Metabolite-proton symporter (PP_1458) in Pseudomonas putida [Q88MW0]

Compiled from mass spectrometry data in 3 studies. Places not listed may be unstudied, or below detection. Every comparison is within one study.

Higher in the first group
Pseudomonas putida KT2440 wild-type strain cultures | acetate vs glucose as carbon source | 9.2-fold (n=3)
Pseudomonas putida KT2440 wild-type strain cultures | glucose with acetate vs glucose alone | 5.9-fold (n=3)

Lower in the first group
Pseudomonas putida KT2440 engineered strain 2595 | 24 h vs 8 h in deepwell plates | quantified only in deepwell 8 h (n=3)
genome-reduced Pseudomonas putida KT2440 SEM1.4 cells grown on acetate minimal medium | acetate-evolved clone vs parental strain, both grown in 100 mM acetate | 2.6-fold (n=4)